LOC100798787 – Sucrose-phosphate synthase, Glycine max

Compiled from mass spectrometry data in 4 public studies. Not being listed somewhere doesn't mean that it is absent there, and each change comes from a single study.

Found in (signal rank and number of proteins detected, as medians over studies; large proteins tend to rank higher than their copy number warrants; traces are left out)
leaf; no. 1600 of 7200 (1 study)
seed; no. 1300 of 3500 (1 study)
alternative protein food; no. 1600 of 4300 (1 study)
root; no. 2600 of 5500 (1 study)